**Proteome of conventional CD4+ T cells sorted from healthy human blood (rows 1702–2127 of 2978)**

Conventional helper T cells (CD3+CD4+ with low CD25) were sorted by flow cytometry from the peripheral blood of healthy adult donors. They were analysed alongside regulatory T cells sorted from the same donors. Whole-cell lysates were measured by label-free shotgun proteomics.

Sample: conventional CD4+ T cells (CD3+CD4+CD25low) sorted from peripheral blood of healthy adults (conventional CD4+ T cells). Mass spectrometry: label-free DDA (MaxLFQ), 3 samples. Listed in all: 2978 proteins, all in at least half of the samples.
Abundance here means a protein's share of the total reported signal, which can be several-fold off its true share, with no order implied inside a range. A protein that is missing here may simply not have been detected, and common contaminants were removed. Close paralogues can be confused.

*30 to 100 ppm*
AGAP2, Arf-GAP with GTPase, ANK repeat and PH domain-containing protein 2
AIMP2, Aminoacyl tRNA synthase complex-interacting multifunctional protein 2
AMPD3, AMP deaminase 3
AP2S1, AP-2 complex subunit sigma
APOOL, MICOS complex subunit MIC27
ARFGAP2, ADP-ribosylation factor GTPase-activating protein 2
ARHGAP17, Rho GTPase-activating protein 17
ARL8A, ADP-ribosylation factor-like protein 8A
ARRB1, Beta-arrestin-1
ATP2A2, Sarcoplasmic/endoplasmic reticulum calcium ATPase 2
ATP5MJ, ATP synthase F(0) complex subunit j, mitochondrial
ATP6V1E1, V-type proton ATPase subunit E 1
ATP6V1G1/ATP6V1G2, V-type proton ATPase subunit G 1
ATP6V1H, V-type proton ATPase subunit H
BAG5, BAG family molecular chaperone regulator 5
BCKDHA, 2-oxoisovalerate dehydrogenase subunit alpha, mitochondrial
BDH1, D-beta-hydroxybutyrate dehydrogenase, mitochondrial
BDH2, Dehydrogenase/reductase SDR family member 6
BOP1, Ribosome biogenesis protein BOP1
BRD4, Bromodomain-containing protein 4
BRK1, Protein BRICK1
BTN3A3, Butyrophilin subfamily 3 member A3
BUD31, Protein BUD31 homolog
BZW1, eIF5-mimic protein 2
C9orf78, Splicing factor C9orf78
CBR3, Carbonyl reductase [NADPH] 3
CD48, CD48 antigen
CDC73, Parafibromin
CDIPT, CDP-diacylglycerol--inositol 3-phosphatidyltransferase
CDS2, Phosphatidate cytidylyltransferase 2
CENPV, Centromere protein V
CETN2, Centrin-2
CHCHD2/CHCHD2P9, Coiled-coil-helix-coiled-coil-helix domain-containing protein 2
CHLSN, Protein cholesin
CHMP5, Charged multivesicular body protein 5
CNOT1, CCR4-NOT transcription complex subunit 1
CNPY2, Protein canopy homolog 2
COMMD9, COMM domain-containing protein 9
CPSF3, Cleavage and polyadenylation specificity factor subunit 3
CRIP2, Cysteine-rich protein 2
CSNK1A1, Casein kinase I isoform alpha
CSTF3, Cleavage stimulation factor subunit 3
CTPS1, CTP synthase 1
CUL5, Cullin-5
DDX60, Probable ATP-dependent RNA helicase DDX60
DERPC, Decreased expression in renal and prostate cancer protein
DGKB, Diacylglycerol kinase beta
DGLUCY, D-glutamate cyclase, mitochondrial
DHRS7, Dehydrogenase/reductase SDR family member 7
DHX16, Pre-mRNA-splicing factor ATP-dependent RNA helicase DHX16
DHX38, Pre-mRNA-splicing factor ATP-dependent RNA helicase PRP16
DIMT1, Dimethyladenosine transferase
DNAJA1, DnaJ homolog subfamily A member 1
DNAJB11, DnaJ homolog subfamily B member 11
DPYD, Dihydropyrimidine dehydrogenase [NADP(+)]
EBNA1BP2, Probable rRNA-processing protein EBP2
EEFSEC, Selenocysteine-specific elongation factor
EHD4, EH domain-containing protein 4
EIF2A, Eukaryotic translation initiation factor 2A
EIF2AK2, Interferon-induced, double-stranded RNA-activated protein kinase
EIF2B1, Translation initiation factor eIF2B subunit alpha
EIF4E, Eukaryotic translation initiation factor 4E
ELMO2, Engulfment and cell motility protein 2
ENOPH1, Enolase-phosphatase E1
EPS15, Epidermal growth factor receptor substrate 15
ERBIN, Erbin
EXOC8, Exocyst complex component 8
FAHD1, Oxaloacetate tautomerase FAHD1, mitochondrial
FECH, Ferrochelatase, mitochondrial
FN1, Fibronectin
FN3KRP, Ketosamine-3-kinase
FOXK1, Forkhead box protein K1
G3BP2, Ras GTPase-activating protein-binding protein 2
GALK1, Galactokinase
GBE1, 1,4-alpha-glucan-branching enzyme
GBF1, Golgi-specific brefeldin A-resistance guanine nucleotide exchange factor 1
GCHFR, GTP cyclohydrolase 1 feedback regulatory protein
GMPPA, Mannose-1-phosphate guanylyltransferase regulatory subunit alpha
GMPPB, Mannose-1-phosphate guanylyltransferase catalytic subunit beta
GMPR2, GMP reductase 2
GNAS, Guanine nucleotide-binding protein G(s) subunit alpha isoforms short
GNL3, Guanine nucleotide-binding protein-like 3
GOLPH3, Golgi phosphoprotein 3
GON7, EKC/KEOPS complex subunit GON7
GORASP2, Golgi reassembly-stacking protein 2
GPA33, Cell surface A33 antigen
GPKOW, G-patch domain and KOW motifs-containing protein
GTPBP1, GTP-binding protein 1
GUK1, Guanylate kinase
GUSB, Beta-glucuronidase
GYS1, Glycogen [starch] synthase, muscle
HERC4, Probable E3 ubiquitin-protein ligase HERC4
HIBCH, 3-hydroxyisobutyryl-CoA hydrolase, mitochondrial
HTATSF1, 17S U2 SnRNP complex component HTATSF1
IDH1, Isocitrate dehydrogenase [NADP] cytoplasmic
IGBP1, Immunoglobulin-binding protein 1
IKBKG, NF-kappa-B essential modulator
ILK, Scaffold protein ILK
ILKAP, Integrin-linked kinase-associated serine/threonine phosphatase 2C
IPCEF1, Interactor protein for cytohesin exchange factors 1
IRF3, Interferon regulatory factor 3
JAK1, Tyrosine-protein kinase JAK1
JPT2, Jupiter microtubule associated homolog 2
KPNA4, Importin subunit alpha-3
LAMP1, Lysosome-associated membrane glycoprotein 1
LANCL1, Glutathione S-transferase LANCL1
LSM5, U6 snRNA-associated Sm-like protein LSm5
LUC7L3, Luc7-like protein 3
LYPLA1, Acyl-protein thioesterase 1
MAP7D1, MAP7 domain-containing protein 1
MAPK3, Mitogen-activated protein kinase 3
MARCKSL1, MARCKS-related protein
MBD2, Methyl-CpG-binding domain protein 2
MDC1, Mediator of DNA damage checkpoint protein 1
MFAP1, Microfibrillar-associated protein 1
MICOS13, MICOS complex subunit MIC13
MRPL4, Large ribosomal subunit protein uL4m
MRPL46, Large ribosomal subunit protein mL46
MSH6, DNA mismatch repair protein Msh6
MYCBP2, E3 ubiquitin-protein ligase MYCBP2
MYDGF, Myeloid-derived growth factor
MYO9B, Unconventional myosin-IXb
NCBP3, Nuclear cap-binding protein subunit 3
NCK1, SH2/SH3 adapter protein NCK1
NCOA5, Nuclear receptor coactivator 5
NCOR1, Nuclear receptor corepressor 1
NDUFA7, NADH dehydrogenase [ubiquinone] 1 alpha subcomplex subunit 7
NDUFB4, NADH dehydrogenase [ubiquinone] 1 beta subcomplex subunit 4
NDUFB8, NADH dehydrogenase [ubiquinone] 1 beta subcomplex subunit 8, mitochondrial
NELFA, Negative elongation factor A
NELFB, Negative elongation factor B
NELFE, Negative elongation factor E
NFYA, Nuclear transcription factor Y subunit alpha
NIFK, MKI67 FHA domain-interacting nucleolar phosphoprotein
NIT1, Deaminated glutathione amidase
NOL7, U3 small nucleolar RNA-associated protein NOL7
NT5C, 5'(3')-deoxyribonucleotidase, cytosolic type
NUDCD2, NudC domain-containing protein 2
NUP35, Nucleoporin NUP35
NUP88, Nuclear pore complex protein Nup88
PAG1, Phosphoprotein associated with glycosphingolipid-enriched microdomains 1
PBRM1, Protein polybromo-1
PCIF1, mRNA (2'-O-methyladenosine-N(6)-)-methyltransferase
PCK2, Phosphoenolpyruvate carboxykinase [GTP], mitochondrial
PCYT1A/PCYT1B, Choline-phosphate cytidylyltransferase A
PDCD11, Protein RRP5 homolog
PEF1, Peflin
PICALM, Phosphatidylinositol-binding clathrin assembly protein
PIGS, GPI-anchor transamidase component PIGS
PIN4, Peptidyl-prolyl cis-trans isomerase NIMA-interacting 4
PLGRKT, Plasminogen receptor (KT)
PMPCA, Mitochondrial-processing peptidase subunit alpha
PMPCB, Mitochondrial-processing peptidase subunit beta
PNPO, Pyridoxine-5'-phosphate oxidase
POLR1C, DNA-directed RNA polymerases I and III subunit RPAC1
PPM1A, Protein phosphatase 1A
PPME1, Protein phosphatase methylesterase 1
PPP1CC, Serine/threonine-protein phosphatase PP1-gamma catalytic subunit
PPP5C, Serine/threonine-protein phosphatase 5
PPT1, Palmitoyl-protein thioesterase 1
PRPSAP1, Phosphoribosyl pyrophosphate synthase-associated protein 1
PSAT1, Phosphoserine aminotransferase
PSD4, PH and SEC7 domain-containing protein 4
PTRHD1, Putative peptidyl-tRNA hydrolase PTRHD1
PUDP, Pseudouridine-5'-phosphatase
QRICH1, Transcriptional regulator QRICH1
RAB21, Ras-related protein Rab-21
RAB27A, Ras-related protein Rab-27A
RAB35, Ras-related protein Rab-35
RAP2B, Ras-related protein Rap-2b
RFC4, Replication factor C subunit 4
RRS1, Ribosome biogenesis regulatory protein homolog
RUFY1, RUN and FYVE domain-containing protein 1
SAMM50, Sorting and assembly machinery component 50 homolog
SAP18, Histone deacetylase complex subunit SAP18
SCAMP3, Secretory carrier-associated membrane protein 3
SCP2, Sterol carrier protein 2
SCYL1, N-terminal kinase-like protein
SEC23B, Protein transport protein Sec23B
SEC24B, Protein transport protein Sec24B
SEH1L, Nucleoporin SEH1
SH3GL1, Endophilin-A2
SKIC3, Superkiller complex protein 3
SLC3A2, Amino acid transporter heavy chain SLC3A2
SMS, Spermine synthase
SNX5, Sorting nexin-5
SP110, Sp110 nuclear body protein
SP3, Transcription factor Sp3
SRPRA, Signal recognition particle receptor subunit alpha
SSR1, Translocon-associated protein subunit alpha
STK24, Serine/threonine-protein kinase 24
STT3A, Dolichyl-diphosphooligosaccharide--protein glycosyltransferase subunit STT3A
TBL1XR1, F-box-like/WD repeat-containing protein TBL1XR1
TCF7, Transcription factor 7
TEX10, Testis-expressed protein 10
TFG, Protein TFG
THBS1, Thrombospondin-1
THEMIS2, Protein THEMIS2
THOC5, THO complex subunit 5
TIMM13, Mitochondrial import inner membrane translocase subunit Tim13
TIMM44, Mitochondrial import inner membrane translocase subunit TIM44
TIMM50, Mitochondrial import inner membrane translocase subunit TIM50
TNFAIP8L2, Tumor necrosis factor alpha-induced protein 8-like protein 2
TOLLIP, Toll-interacting protein
TOMM22, Mitochondrial import receptor subunit TOM22 homolog
TRA2A, Transformer-2 protein homolog alpha
TRIM21, E3 ubiquitin-protein ligase TRIM21
TRRAP, Transformation/transcription domain-associated protein
TTC1, Tetratricopeptide repeat protein 1
TTC9, Tetratricopeptide repeat protein 9A
UBA7, Ubiquitin-like modifier-activating enzyme 7
UBE2V1, Ubiquitin-conjugating enzyme E2 variant 1
UBE2Z, Ubiquitin-conjugating enzyme E2 Z
UFC1, Ubiquitin-fold modifier-conjugating enzyme 1
UFM1, Ubiquitin-fold modifier 1
UNC45A, Protein unc-45 homolog A
UROD, Uroporphyrinogen decarboxylase
USP15, Ubiquitin carboxyl-terminal hydrolase 15
VPS26B, Vacuolar protein sorting-associated protein 26B
VPS29, Vacuolar protein sorting-associated protein 29
WDR18, WD repeat-containing protein 18
WDR33, pre-mRNA 3' end processing protein WDR33
WDR81, WD repeat-containing protein 81
WNK1, Serine/threonine-protein kinase WNK1
ZFR, Zinc finger RNA-binding protein

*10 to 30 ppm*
AASDHPPT, L-aminoadipate-semialdehyde dehydrogenase-phosphopantetheinyl transferase
ABRAXAS2, BRISC complex subunit Abraxas 2
ACAD9, Complex I assembly factor ACAD9, mitochondrial
ACAP2, Arf-GAP with coiled-coil, ANK repeat and PH domain-containing protein 2
ADPGK, ADP-dependent glucokinase
AHCTF1, Protein ELYS
ALDH3A2, Aldehyde dehydrogenase family 3 member A2
AMPD2, AMP deaminase 2
AP3M1, AP-3 complex subunit mu-1
ARPP19, cAMP-regulated phosphoprotein 19
ATG3, Ubiquitin-like-conjugating enzyme ATG3
ATXN10, Ataxin-10
BABAM1, BRISC and BRCA1-A complex member 1
BABAM2, BRISC and BRCA1-A complex member 2
BCL2L13, Bcl-2-like protein 13
BOD1L1, Biorientation of chromosomes in cell division protein 1-like 1
BSG, Basigin
CARD11, Caspase recruitment domain-containing protein 11
CCDC88B, Coiled-coil domain-containing protein 88B
CDC40, Pre-mRNA-processing factor 17
CHD3, Chromodomain-helicase-DNA-binding protein 3
CLTA, Clathrin light chain A
COQ8A, Atypical kinase COQ8A, mitochondrial
COX7C, Cytochrome c oxidase subunit 7C, mitochondrial
CTR9, RNA polymerase-associated protein CTR9 homolog
CTSB, Cathepsin B
CTSS, Cathepsin S
CWC15, Spliceosome-associated protein CWC15 homolog
CWF19L1, CWF19-like protein 1
DBR1, Lariat debranching enzyme
DCP1A, mRNA-decapping enzyme 1A
DCTN4, Dynactin subunit 4
DIABLO, Diablo IAP-binding mitochondrial protein
DNTTIP2, Deoxynucleotidyltransferase terminal-interacting protein 2
DPF2, Zinc finger protein ubi-d4
DRG2, Developmentally-regulated GTP-binding protein 2
EEF1E1, Eukaryotic translation elongation factor 1 epsilon-1
ELAC2, Zinc phosphodiesterase ELAC protein 2
EPS15L1, Epidermal growth factor receptor substrate 15-like 1
EXOSC10, Exosome complex component 10
EXOSC3, Exosome complex component RRP40
EXOSC6, Exosome complex component MTR3
FKBP15, FK506-binding protein 15
FLAD1, FAD synthase
GFM1, Elongation factor G, mitochondrial
GGACT, Gamma-glutamylaminecyclotransferase
GMEB1, Glucocorticoid modulatory element-binding protein 1
GMFB, Glia maturation factor beta
GOLGA3, Golgin subfamily A member 3
GPRIN3, G protein-regulated inducer of neurite outgrowth 3
GRWD1, Glutamate-rich WD repeat-containing protein 1
GTF2B, Transcription initiation factor IIB
GTF2F2, General transcription factor IIF subunit 2
GZMK, Granzyme K
HAT1, Histone acetyltransferase type B catalytic subunit
HNRNPLL, Heterogeneous nuclear ribonucleoprotein L-like
HOOK3, Protein Hook homolog 3
HSD17B4, Peroxisomal multifunctional enzyme type 2
HSD17B8, (3R)-3-hydroxyacyl-CoA dehydrogenase
HYPK, Huntingtin-interacting protein K
IBA57, Iron-sulfur cluster assembly factor IBA57, mitochondrial
INTS1, Integrator complex subunit 1
KAT7, Histone acetyltransferase KAT7
KPNA3, Importin subunit alpha-4
LIPA, Lysosomal acid lipase/cholesteryl ester hydrolase
LLPH, Protein LLP homolog
LRRC40, Leucine-rich repeat-containing protein 40
LRRC59, Leucine-rich repeat-containing protein 59
LYPLAL1, Lysophospholipase-like protein 1
MANF, Mesencephalic astrocyte-derived neurotrophic factor
MAP1S, Microtubule-associated protein 1S
MAP4K2, Mitogen-activated protein kinase kinase kinase kinase 2
MAVS, Mitochondrial antiviral-signaling protein
MBD1, Methyl-CpG-binding domain protein 1
MCCC2, Methylcrotonoyl-CoA carboxylase beta chain, mitochondrial
MCM2, DNA replication licensing factor MCM2
MFF, Mitochondrial fission factor
MGST3, Glutathione S-transferase 3, mitochondrial
MIOS, GATOR2 complex protein MIOS
MIX23, Protein MIX23
MMS19, MMS19 nucleotide excision repair protein homolog
MPV17, Mitochondrial inner membrane protein Mpv17
MRTO4, mRNA turnover protein 4 homolog
MTA1, Metastasis-associated protein MTA1
MTMR1, Phosphatidylinositol-3-phosphate phosphatase MTMR1
MYADM, Myeloid-associated differentiation marker
MYD88, Myeloid differentiation primary response protein MyD88
NAA50, N-alpha-acetyltransferase 50
NAXD, ATP-dependent (S)-NAD(P)H-hydrate dehydratase
NDUFA11, NADH dehydrogenase [ubiquinone] 1 alpha subcomplex subunit 11
NDUFB1, NADH dehydrogenase [ubiquinone] 1 beta subcomplex subunit 1
NDUFS5, NADH dehydrogenase [ubiquinone] iron-sulfur protein 5
NEK7, Serine/threonine-protein kinase Nek7
NELFCD, Negative elongation factor C/D
NFYC, Nuclear transcription factor Y subunit gamma
NIPSNAP3A, Protein NipSnap homolog 3A
NME1, Nucleoside diphosphate kinase A
NOC2L, Nucleolar complex protein 2 homolog
NOC4L, Nucleolar complex protein 4 homolog
NOL9, Polynucleotide 5'-hydroxyl-kinase NOL9
NOP9, Nucleolar protein 9
OCIAD1, OCIA domain-containing protein 1
OMA1, Metalloendopeptidase OMA1, mitochondrial
PABPC4, Polyadenylate-binding protein 4
PACSIN2, Protein kinase C and casein kinase substrate in neurons protein 2
PAF1, RNA polymerase II-associated factor 1 homolog
PARP10, Protein mono-ADP-ribosyltransferase PARP10
PARP4, Protein mono-ADP-ribosyltransferase PARP4
PDK1, [Pyruvate dehydrogenase (acetyl-transferring)] kinase isozyme 1, mitochondrial
PDK3, [Pyruvate dehydrogenase (acetyl-transferring)] kinase isozyme 3, mitochondrial
PES1, Pescadillo homolog
PFDN6, Prefoldin subunit 6
PHF3, PHD finger protein 3
PHF5A, PHD finger-like domain-containing protein 5A
PHGDH, D-3-phosphoglycerate dehydrogenase
PLEKHO2, Pleckstrin homology domain-containing family O member 2
PMVK, Phosphomevalonate kinase
PNPT1, Polyribonucleotide nucleotidyltransferase 1, mitochondrial
POLR1A, DNA-directed RNA polymerase I subunit RPA1
POLR2H, DNA-directed RNA polymerases I, II, and III subunit RPABC3
POR, NADPH--cytochrome P450 reductase
PPAT, Amidophosphoribosyltransferase
PPCS, Phosphopantothenate--cysteine ligase
PPP1R21, Protein phosphatase 1 regulatory subunit 21
PPP4R2, Serine/threonine-protein phosphatase 4 regulatory subunit 2
PRCP, Lysosomal Pro-X carboxypeptidase
PRDX4, Peroxiredoxin-4
PRP4K, Serine/threonine-protein kinase PRP4 homolog
PSME3, Proteasome activator complex subunit 3
PURB, Transcriptional regulator protein Pur-beta
PWP2, Periodic tryptophan protein 2 homolog
PYHIN1, Pyrin and HIN domain-containing protein 1
QKI, KH domain-containing RNA-binding protein QKI
QTRT1, Queuine tRNA-ribosyltransferase catalytic subunit 1
RAB1A, Ras-related protein Rab-1A
RAB22A, Ras-related protein Rab-22A
RAB4B, Ras-related protein Rab-4B
RASSF5, Ras association domain-containing protein 5
RBBP5, Retinoblastoma-binding protein 5
RBM27, RNA-binding protein 27
RBM42, RNA-binding protein 42
REPS1, RalBP1-associated Eps domain-containing protein 1
RFC5, Replication factor C subunit 5
RIC8A, Chaperone Ric-8A
RIN3, Ras and Rab interactor 3
RNF31, E3 ubiquitin-protein ligase RNF31
RNMT, mRNA cap guanine-N(7) methyltransferase
RRP12, RRP12-like protein
RUNX1, Runt-related transcription factor 1
RUNX3, Runt-related transcription factor 3
SATB1, DNA-binding protein SATB1
SCO1, Protein SCO1 homolog, mitochondrial
SDR39U1, Epimerase family protein SDR39U1
SELENOF, Selenoprotein F
SELL, L-selectin
SEPHS2, Selenide, water dikinase 2
SEPTIN11, Septin-11
SF3B4, Splicing factor 3B subunit 4
SF3B6, Splicing factor 3B subunit 6
SGTB, Small glutamine-rich tetratricopeptide repeat-containing protein beta
SHC1, SHC-transforming protein 1
SLC25A1, Tricarboxylate transport protein, mitochondrial
SLC35A4, SLC35A4 upstream open reading frame protein
SNAP23, Synaptosomal-associated protein 23
SRSF4, Serine/arginine-rich splicing factor 4
STX4, Syntaxin-4
STXBP3, Syntaxin-binding protein 3
TBC1D15, TBC1 domain family member 15
TBC1D5, TBC1 domain family member 5
TECPR1, Tectonin beta-propeller repeat-containing protein 1
TFCP2, Alpha-globin transcription factor CP2
TGFBR2, TGF-beta receptor type-2
THOC1, THO complex subunit 1
THOC2, THO complex subunit 2
TIMM8A, Mitochondrial import inner membrane translocase subunit Tim8 A
TIPRL, TIP41-like protein
TMEM209, Transmembrane protein 209
TNIK, TRAF2 and NCK-interacting protein kinase
TNPO3, Transportin-3
TPRKB, EKC/KEOPS complex subunit TPRKB
TRMT112, Multifunctional methyltransferase subunit TRM112-like protein
TUBG1/TUBG2, Tubulin gamma-1 chain
TXNDC12, Thioredoxin domain-containing protein 12
TXNDC5, Thioredoxin domain-containing protein 5
UBA5, Ubiquitin-like modifier-activating enzyme 5
UBASH3A, Ubiquitin-associated and SH3 domain-containing protein A
UBE2K, Ubiquitin-conjugating enzyme E2 K
UBQLN2, Ubiquilin-2
UBQLN4, Ubiquilin-4
UBXN6, UBX domain-containing protein 6
UPF2, Regulator of nonsense transcripts 2
USP47, Ubiquitin carboxyl-terminal hydrolase 47
VPS16, Vacuolar protein sorting-associated protein 16 homolog
VPS26A, Vacuolar protein sorting-associated protein 26A
WASHC2A/WASHC2C, WASH complex subunit 2A
WDR12, Ribosome biogenesis protein WDR12
WIPI2, WD repeat domain phosphoinositide-interacting protein 2
XPC, DNA repair protein complementing XP-C cells
YARS2, Tyrosine--tRNA ligase, mitochondrial
ZCCHC8, Zinc finger CCHC domain-containing protein 8
ZMPSTE24, CAAX prenyl protease 1 homolog